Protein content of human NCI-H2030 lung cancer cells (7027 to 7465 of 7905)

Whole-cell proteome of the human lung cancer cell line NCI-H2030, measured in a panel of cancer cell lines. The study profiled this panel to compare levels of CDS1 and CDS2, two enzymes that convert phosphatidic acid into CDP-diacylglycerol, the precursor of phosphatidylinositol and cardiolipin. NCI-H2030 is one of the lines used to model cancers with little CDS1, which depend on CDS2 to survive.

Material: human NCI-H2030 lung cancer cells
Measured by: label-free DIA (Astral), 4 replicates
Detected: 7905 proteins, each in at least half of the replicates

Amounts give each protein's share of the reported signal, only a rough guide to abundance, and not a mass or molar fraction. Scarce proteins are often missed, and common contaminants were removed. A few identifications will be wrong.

7027. CALCOCO1  2 ppm
7028. SACS  2 ppm, found in 3 of 4
7029. RGP1  2 ppm
7030. DUSP14  2 ppm, found in 3 of 4
7031. ZNF277  2 ppm
7032. ICE1  2 ppm
7033. NBR1  2 ppm
7034. SUV39H1  1.9 ppm
7035. UBXN8  1.9 ppm
7036. BRF2  1.9 ppm
7037. GSTCD  1.9 ppm
7038. APBA3  1.9 ppm
7039. USF1  1.9 ppm
7040. ATP23  1.9 ppm
7041. KIF3C  1.9 ppm, found in 3 of 4
7042. CFLAR  1.9 ppm
7043. LPGAT1  1.9 ppm
7044. CNTNAP3/CNTNAP3B  1.9 ppm
7045. UBN2  1.9 ppm
7046. LIMK1  1.9 ppm
7047. ASPHD1  1.9 ppm
7048. OGFOD2  1.9 ppm
7049. COQ8A  1.9 ppm, found in 3 of 4
7050. ANKRD13D  1.9 ppm, found in 3 of 4
7051. MECOM  1.9 ppm
7052. CADM4  1.9 ppm
7053. RIC8B  1.9 ppm, found in 3 of 4
7054. HRH1  1.9 ppm
7055. SEL1L3  1.9 ppm
7056. CYLD  1.9 ppm
7057. IRAK2  1.9 ppm
7058. TMEM177  1.9 ppm
7059. EFCAB14  1.9 ppm
7060. MED26  1.9 ppm
7061. RUNDC1  1.9 ppm, found in 3 of 4
7062. TCIRG1  1.9 ppm
7063. RECQL4  1.9 ppm
7064. IFT88  1.9 ppm
7065. PSEN2  1.9 ppm
7066. TBC1D20  1.9 ppm
7067. LIMD2  1.9 ppm, found in 2 of 4
7068. RANGRF  1.8 ppm
7069. PTPRK  1.8 ppm
7070. RLF  1.8 ppm
7071. ABL2  1.8 ppm
7072. VPS13B  1.8 ppm
7073. CTC1  1.8 ppm, found in 3 of 4
7074. DPY19L3  1.8 ppm, found in 3 of 4
7075. UBAP1  1.8 ppm
7076. RNF34  1.8 ppm
7077. ITGB1BP1  1.8 ppm
7078. PLCB4  1.8 ppm
7079. DDX12P/DDX11/DDX11L8  1.8 ppm
7080. ZNF185  1.8 ppm, found in 2 of 4
7081. HCFC2  1.8 ppm
7082. ZFAND3  1.8 ppm
7083. TRAPPC6A  1.8 ppm, found in 2 of 4
7084. RUSC2  1.8 ppm
7085. RFXANK  1.8 ppm
7086. RNF135  1.8 ppm, found in 2 of 4
7087. KAT2A  1.8 ppm, found in 2 of 4
7088. CRTC3  1.8 ppm
7089. LIMK2  1.8 ppm, found in 3 of 4
7090. NCOA4  1.8 ppm
7091. ARID4B  1.8 ppm
7092. CCDC90B  1.8 ppm
7093. TCAF2  1.8 ppm, found in 2 of 4
7094. RTTN  1.8 ppm
7095. CNTRL  1.8 ppm, found in 3 of 4
7096. IQSEC2  1.8 ppm, found in 3 of 4
7097. KAT6A  1.8 ppm, found in 2 of 4
7098. TTC31  1.8 ppm
7099. CLUAP1  1.8 ppm, found in 3 of 4
7100. PIAS3  1.8 ppm, found in 2 of 4
7101. STRA6  1.8 ppm, found in 3 of 4
7102. RAB15  1.8 ppm
7103. RNF146  1.8 ppm
7104. PPDPF  1.8 ppm
7105. EID1  1.8 ppm, found in 3 of 4
7106. MPP7  1.8 ppm
7107. FRMD4A  1.8 ppm
7108. TPST2  1.8 ppm, found in 3 of 4
7109. SIRPA  1.8 ppm, found in 3 of 4
7110. EPB41L4B  1.7 ppm
7111. SNX30  1.7 ppm
7112. SMIM8  1.7 ppm
7113. TMEM126B  1.7 ppm
7114. METAP1D  1.7 ppm, found in 3 of 4
7115. PTTG2/PTTG1  1.7 ppm, found in 3 of 4
7116. TSKU  1.7 ppm
7117. MB  1.7 ppm, found in 2 of 4
7118. UGCG  1.7 ppm, found in 3 of 4
7119. TRIM14  1.7 ppm, found in 3 of 4
7120. BNC2  1.7 ppm
7121. CCDC71  1.7 ppm, found in 3 of 4
7122. CMC1  1.7 ppm, found in 3 of 4
7123. IL6ST  1.7 ppm, found in 3 of 4
7124. SLC27A1  1.7 ppm, found in 3 of 4
7125. SELENOH  1.7 ppm, found in 3 of 4
7126. NCOA1  1.7 ppm, found in 3 of 4
7127. FAAP100  1.7 ppm
7128. ITPKC  1.7 ppm
7129. DLC1  1.7 ppm
7130. ADNP2  1.7 ppm
7131. CES2  1.7 ppm, found in 3 of 4
7132. COL6A2  1.7 ppm, found in 2 of 4
7133. FBXW4  1.7 ppm
7134. IKZF4  1.7 ppm, found in 2 of 4
7135. CLOCK  1.7 ppm, found in 3 of 4
7136. STRADA  1.7 ppm, found in 3 of 4
7137. RASA3  1.7 ppm, found in 3 of 4
7138. ZDHHC7  1.7 ppm
7139. MITF  1.7 ppm, found in 2 of 4
7140. TRDMT1  1.7 ppm, found in 3 of 4
7141. EID2  1.7 ppm
7142. YOD1  1.7 ppm
7143. SGSM3  1.7 ppm
7144. PIGBOS1  1.7 ppm, found in 2 of 4
7145. DAB2IP  1.7 ppm
7146. CEBPZOS  1.7 ppm
7147. ZNF444  1.7 ppm
7148. PDE8A  1.7 ppm
7149. KBTBD7  1.7 ppm
7150. FHIP2B  1.7 ppm
7151. PTPRM  1.6 ppm
7152. MCOLN1  1.6 ppm
7153. BICRA  1.6 ppm
7154. PRKRIP1  1.6 ppm, found in 3 of 4
7155. HYI  1.6 ppm, found in 3 of 4
7156. PROSER1  1.6 ppm, found in 3 of 4
7157. TNFRSF10D  1.6 ppm, found in 3 of 4
7158. RPGRIP1L  1.6 ppm
7159. E2F6  1.6 ppm
7160. DCP1B  1.6 ppm, found in 3 of 4
7161. EPC2  1.6 ppm
7162. SLC27A2  1.6 ppm, found in 2 of 4
7163. CSPP1  1.6 ppm
7164. KANSL1  1.6 ppm
7165. FBRS  1.6 ppm
7166. CPEB4  1.6 ppm
7167. PSMB8  1.6 ppm
7168. NOVA2  1.6 ppm
7169. TANK  1.6 ppm, found in 3 of 4
7170. UNC13B  1.6 ppm
7171. SRSF8  1.6 ppm, found in 3 of 4
7172. ZFHX3  1.6 ppm
7173. PTGFRN  1.6 ppm, found in 2 of 4
7174. TCF19  1.6 ppm
7175. SAPCD2  1.6 ppm
7176. CRTC2  1.6 ppm, found in 2 of 4
7177. HSPG2  1.6 ppm, found in 3 of 4
7178. AEBP2  1.6 ppm, found in 3 of 4
7179. FBXO4  1.6 ppm
7180. P2RX4  1.6 ppm, found in 3 of 4
7181. ZFAND2B  1.6 ppm
7182. NEU3  1.6 ppm
7183. SENP7  1.6 ppm
7184. RBMS1  1.6 ppm
7185. KLHL22  1.6 ppm
7186. CYB561A3  1.6 ppm
7187. JADE3  1.6 ppm
7188. BRWD1  1.6 ppm, found in 3 of 4
7189. ING3  1.6 ppm
7190. RGPD3/RGPD8/RGPD5  1.6 ppm
7191. ANKIB1  1.6 ppm
7192. FBXW8  1.6 ppm, found in 3 of 4
7193. XYLT2  1.6 ppm, found in 3 of 4
7194. PIGH  1.5 ppm
7195. SHFL  1.5 ppm
7196. TAF5L  1.5 ppm
7197. PCDH1  1.5 ppm
7198. IFT52  1.5 ppm
7199. FBXW5  1.5 ppm
7200. ZNF800  1.5 ppm
7201. FBXO41  1.5 ppm, found in 2 of 4
7202. KMT5C  1.5 ppm, found in 3 of 4
7203. POLL  1.5 ppm
7204. ACACB  1.5 ppm, found in 3 of 4
7205. PRDM15  1.5 ppm
7206. SENP6  1.5 ppm
7207. PCGF1  1.5 ppm
7208. MINDY2  1.5 ppm
7209. NEIL3  1.5 ppm, found in 3 of 4
7210. BCL3  1.5 ppm
7211. KDM4B  1.5 ppm
7212. AP1S2  1.5 ppm, found in 2 of 4
7213. GK5  1.5 ppm
7214. GPR108  1.5 ppm
7215. KLHDC10  1.5 ppm
7216. SHB  1.5 ppm
7217. PLPP6  1.5 ppm, found in 3 of 4
7218. AFG1L  1.5 ppm
7219. PDP2  1.5 ppm
7220. DTWD1  1.5 ppm
7221. ANKRD9  1.5 ppm
7222. SH2D5  1.5 ppm
7223. TBC1D8B  1.5 ppm, found in 3 of 4
7224. RNF170  1.5 ppm
7225. OXNAD1  1.5 ppm, found in 3 of 4
7226. UQCC6  1.5 ppm, found in 2 of 4
7227. ANKRD49  1.5 ppm, found in 3 of 4
7228. CDKN1B  1.5 ppm, found in 2 of 4
7229. SLC41A3  1.5 ppm, found in 3 of 4
7230. B3GNTL1  1.5 ppm, found in 3 of 4
7231. BTD  1.5 ppm
7232. MTCL3  1.5 ppm, found in 2 of 4
7233. TRAF3IP1  1.5 ppm
7234. PXDN  1.5 ppm, found in 3 of 4
7235. SLC2A6  1.5 ppm, found in 2 of 4
7236. TLCD3A  1.5 ppm
7237. SPATA31G1  1.5 ppm, found in 2 of 4
7238. USP42  1.5 ppm
7239. TIMM9  1.5 ppm
7240. KPNA5  1.5 ppm, found in 3 of 4
7241. CASP8AP2  1.5 ppm
7242. NDFIP2  1.5 ppm
7243. FAM193A  1.5 ppm
7244. THSD7A  1.4 ppm
7245. TMEM101  1.4 ppm, found in 2 of 4
7246. CUL9  1.4 ppm, found in 3 of 4
7247. WWC1  1.4 ppm
7248. TMEM208  1.4 ppm, found in 3 of 4
7249. USP20  1.4 ppm, found in 3 of 4
7250. GPBP1L1  1.4 ppm
7251. DZIP3  1.4 ppm
7252. IFT46  1.4 ppm, found in 3 of 4
7253. ZNF654  1.4 ppm
7254. TNFAIP1  1.4 ppm
7255. WSB2  1.4 ppm
7256. MYSM1  1.4 ppm, found in 3 of 4
7257. TLR6  1.4 ppm, found in 3 of 4
7258. LIN37  1.4 ppm
7259. AP5S1  1.4 ppm
7260. HSPA12B  1.4 ppm, found in 3 of 4
7261. C2CD2  1.4 ppm
7262. LDB1  1.4 ppm, found in 2 of 4
7263. BANP  1.4 ppm
7264. RHBDF2  1.4 ppm
7265. FAM118A  1.4 ppm, found in 3 of 4
7266. SPPL2B  1.4 ppm
7267. KCNN4  1.4 ppm
7268. HKDC1  1.4 ppm, found in 2 of 4
7269. MTMR4  1.4 ppm
7270. COX11  1.4 ppm
7271. RETREG2  1.4 ppm
7272. EDEM2  1.4 ppm
7273. MEGF8  1.4 ppm
7274. LTO1  1.4 ppm, found in 3 of 4
7275. C1RL  1.4 ppm
7276. TADA1  1.4 ppm
7277. VPS54  1.4 ppm
7278. NPRL2  1.4 ppm, found in 3 of 4
7279. SLC6A9  1.4 ppm, found in 3 of 4
7280. PTCD2  1.4 ppm, found in 3 of 4
7281. NT5DC3  1.4 ppm, found in 3 of 4
7282. TIFA  1.4 ppm, found in 2 of 4
7283. FAM110A  1.4 ppm, found in 2 of 4
7284. FAM204A  1.3 ppm
7285. CEP72  1.3 ppm, found in 2 of 4
7286. WWC2  1.3 ppm
7287. SFXN5  1.3 ppm, found in 3 of 4
7288. SLC25A14  1.3 ppm, found in 3 of 4
7289. SPRY2  1.3 ppm
7290. DPH7  1.3 ppm
7291. SNX16  1.3 ppm, found in 3 of 4
7292. PSTPIP2  1.3 ppm, found in 2 of 4
7293. TARBP1  1.3 ppm
7294. C9orf40  1.3 ppm, found in 3 of 4
7295. NCAM2  1.3 ppm, found in 3 of 4
7296. BBS2  1.3 ppm
7297. KDM8  1.3 ppm
7298. ING1  1.3 ppm
7299. FGD6  1.3 ppm
7300. PNPLA8  1.3 ppm
7301. VDR  1.3 ppm, found in 2 of 4
7302. SREBF1  1.3 ppm, found in 3 of 4
7303. ALKBH3  1.3 ppm, found in 3 of 4
7304. GAS2L3  1.3 ppm
7305. FBXW2  1.3 ppm
7306. TXNDC11  1.3 ppm
7307. PHF12  1.3 ppm
7308. CCDC77  1.3 ppm, found in 3 of 4
7309. RPS6KC1  1.3 ppm
7310. ENKD1  1.3 ppm
7311. STK17B  1.3 ppm, found in 3 of 4
7312. GLI1  1.3 ppm, found in 2 of 4
7313. AMACR  1.3 ppm
7314. MAP2K5  1.3 ppm
7315. FURIN  1.3 ppm, found in 3 of 4
7316. ABRACL  1.3 ppm
7317. ATP7B  1.3 ppm, found in 3 of 4
7318. CYP27B1  1.3 ppm
7319. RCHY1  1.3 ppm, found in 3 of 4
7320. RFX7  1.3 ppm, found in 3 of 4
7321. MTERF1  1.3 ppm
7322. SDCCAG8  1.3 ppm, found in 3 of 4
7323. BTN3A3/BTN3A1/BTN3A2  1.3 ppm, found in 3 of 4
7324. RGPD5  1.3 ppm
7325. BTBD2  1.3 ppm
7326. SAP18  1.3 ppm, found in 3 of 4
7327. LARP1B  1.3 ppm, found in 3 of 4
7328. MCC  1.3 ppm, found in 3 of 4
7329. STK35  1.3 ppm
7330. TMEM179B  1.3 ppm, found in 2 of 4
7331. DNAJB5  1.3 ppm
7332. PACS2  1.3 ppm
7333. DMXL2  1.3 ppm
7334. MEX3D  1.2 ppm
7335. SENP2  1.2 ppm
7336. ZDHHC6  1.2 ppm
7337. KANK1  1.2 ppm, found in 2 of 4
7338. SLF2  1.2 ppm
7339. TAPT1  1.2 ppm, found in 3 of 4
7340. RHBDF1  1.2 ppm, found in 3 of 4
7341. LDHD  1.2 ppm, found in 3 of 4
7342. KXD1  1.2 ppm
7343. NOVA1  1.2 ppm
7344. ZNG1B/ZNG1A  1.2 ppm
7345. MBTPS1  1.2 ppm, found in 2 of 4
7346. NACC2  1.2 ppm
7347. DONSON  1.2 ppm, found in 3 of 4
7348. C8orf48  1.2 ppm, found in 2 of 4
7349. GNB5  1.2 ppm
7350. ZER1  1.2 ppm
7351. MARCHF6  1.2 ppm
7352. SKI  1.2 ppm, found in 3 of 4
7353. HPS1  1.2 ppm, found in 3 of 4
7354. BRCA2  1.2 ppm
7355. KCTD12  1.2 ppm
7356. SGO1  1.2 ppm, found in 3 of 4
7357. MAGI3  1.2 ppm
7358. ZMYM5  1.2 ppm, found in 2 of 4
7359. MYH7B  1.2 ppm, found in 2 of 4
7360. YIPF6  1.2 ppm
7361. SHPRH  1.2 ppm
7362. CAMK1D  1.2 ppm, found in 2 of 4
7363. PANK1  1.2 ppm
7364. BEX4  1.2 ppm, found in 2 of 4
7365. FNIP1  1.2 ppm, found in 3 of 4
7366. INO80C  1.2 ppm
7367. CHCHD7  1.2 ppm, found in 3 of 4
7368. STRIP2  1.2 ppm
7369. RIMKLB  1.2 ppm, found in 3 of 4
7370. MBTPS2  1.2 ppm, found in 3 of 4
7371. ZNF292  1.2 ppm
7372. ZDHHC3  1.1 ppm, found in 3 of 4
7373. INO80B  1.1 ppm
7374. BBS7  1.1 ppm, found in 3 of 4
7375. RNASE4  1.1 ppm, found in 3 of 4
7376. GALT  1.1 ppm, found in 3 of 4
7377. POLR2J3/POLR2J/POLR2J2  1.1 ppm
7378. TMEM184C  1.1 ppm, found in 3 of 4
7379. NCKAP5L  1.1 ppm, found in 3 of 4
7380. TCTN3  1.1 ppm, found in 3 of 4
7381. KLHDC8B  1.1 ppm, found in 2 of 4
7382. SLC25A23  1.1 ppm
7383. ZDHHC21  1.1 ppm, found in 3 of 4
7384. NR2F1  1.1 ppm, found in 2 of 4
7385. ACAD10  1.1 ppm
7386. CNST  1.1 ppm, found in 2 of 4
7387. SLC35E1  1.1 ppm, found in 3 of 4
7388. TMEM51  1.1 ppm
7389. NOTCH1  1.1 ppm, found in 2 of 4
7390. CBLB  1.1 ppm, found in 3 of 4
7391. RRN3  1.1 ppm, found in 2 of 4
7392. LSM10  1.1 ppm, found in 3 of 4
7393. SAMD11  1.1 ppm
7394. EEPD1  1.1 ppm
7395. RAP2A  1.1 ppm, found in 3 of 4
7396. POLI  1.1 ppm
7397. FAM184B  1.1 ppm, found in 2 of 4
7398. MNX1  1.1 ppm
7399. TMEM231  1.1 ppm
7400. DENND4B  1.1 ppm, found in 2 of 4
7401. PUS7L  1.1 ppm, found in 3 of 4
7402. BRK1  1.1 ppm
7403. ABHD5  1.1 ppm, found in 2 of 4
7404. KDM6A  1.1 ppm
7405. RESF1  1.1 ppm
7406. ZDBF2  1.1 ppm
7407. PEX2  1.1 ppm
7408. ARMC5  1.1 ppm
7409. PPP4R4  1.1 ppm, found in 3 of 4
7410. NAA80  1.1 ppm, found in 3 of 4
7411. AKIP1  1.1 ppm
7412. TENT4A  1.1 ppm
7413. SNRK  1.1 ppm, found in 3 of 4
7414. EXT1  1.1 ppm
7415. ZNF276  1.1 ppm
7416. RWDD3  1.1 ppm, found in 3 of 4
7417. UQCC3  1.1 ppm, found in 3 of 4
7418. MPLKIP  1.1 ppm, found in 3 of 4
7419. ARHGAP11A  1.1 ppm
7420. TIGD1  1.1 ppm, found in 3 of 4
7421. SKIL  1 ppm, found in 3 of 4
7422. MSL2  1 ppm
7423. FREM2  1 ppm, found in 3 of 4
7424. RBL2  1 ppm
7425. PIP5K1C  1 ppm
7426. BRPF3  1 ppm
7427. GZF1  1 ppm, found in 3 of 4
7428. NR1H2  1 ppm, found in 3 of 4
7429. ANKRD12  1 ppm, found in 2 of 4
7430. PROCR  1 ppm
7431. TSPYL2  1 ppm
7432. COQ2  1 ppm, found in 3 of 4
7433. DESI2  1 ppm, found in 3 of 4
7434. MAST3  1 ppm
7435. PHLDB3  1 ppm
7436. FGGY  1 ppm
7437. ZNF3  1 ppm, found in 3 of 4
7438. GRAMD1A  1 ppm
7439. TMEM9B  1 ppm, found in 2 of 4
7440. CEP128  0.99 ppm, found in 2 of 4
7441. BACE2  0.99 ppm, found in 3 of 4
7442. FAM161A  0.99 ppm
7443. STARD5  0.98 ppm
7444. ING2  0.98 ppm, found in 3 of 4
7445. TRMT12  0.97 ppm, found in 2 of 4
7446. SMIM1  0.97 ppm, found in 3 of 4
7447. RGS3  0.97 ppm
7448. INVS  0.97 ppm, found in 2 of 4
7449. GARRE1  0.96 ppm
7450. MSANTD3  0.96 ppm, found in 3 of 4
7451. TAF1C  0.96 ppm
7452. ESCO1  0.96 ppm, found in 3 of 4
7453. ABHD14A  0.96 ppm, found in 3 of 4
7454. ZNF827  0.96 ppm, found in 2 of 4
7455. PALM3  0.95 ppm
7456. HIVEP1  0.95 ppm, found in 3 of 4
7457. PHETA1  0.94 ppm, found in 3 of 4
7458. ZDHHC17  0.94 ppm
7459. MUS81  0.94 ppm, found in 3 of 4
7460. DVL1/DVL1P1  0.93 ppm, found in 3 of 4
7461. TFEB  0.93 ppm, found in 3 of 4
7462. ATG14  0.93 ppm
7463. C16orf87  0.93 ppm
7464. GTF3C6  0.93 ppm, found in 2 of 4
7465. JRK  0.93 ppm, found in 2 of 4